**PF3D7_1011500, Uncharacterized protein, Plasmodium falciparum**

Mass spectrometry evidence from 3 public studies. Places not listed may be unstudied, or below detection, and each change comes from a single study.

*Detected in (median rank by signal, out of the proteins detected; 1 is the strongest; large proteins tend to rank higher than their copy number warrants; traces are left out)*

stage V gametocytes | #990 of 2300 (1 study)
gametocytes | #1500 of 4300 (1 study)
cultured cells | #2100 of 4100 (1 study)

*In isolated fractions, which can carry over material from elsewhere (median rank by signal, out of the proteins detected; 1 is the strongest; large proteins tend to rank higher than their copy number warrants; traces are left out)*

gametocytes, 25-35% sucrose fraction | #14 of 1600 (1 study)
gametocytes, 45-60% sucrose fraction | #99 of 1700 (1 study)
gametocytes, 35-45% sucrose fraction | #130 of 1700 (1 study)

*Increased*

DPL deletion vs wild type, day 6 [Plasmodium falciparum IGP2 gametocytes in cultured human red blood cells]: 1.7× (n=4)

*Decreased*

GID1 knockout vs wild type [Plasmodium falciparum parasites in cultured human red blood cells, whole cell lysate]: 2.3× (n=5)
GID2 knockout vs wild type [Plasmodium falciparum parasites in cultured human red blood cells, whole cell lysate]: 2.5× (n=5)
GD1 knockout vs wild type, day 3 [Plasmodium falciparum gametocytes in cultured human red blood cells]: 1.6× (n=5)
GD1 knockout vs wild type, day 5 [Plasmodium falciparum gametocytes in cultured human red blood cells]: 3.3× (n=5)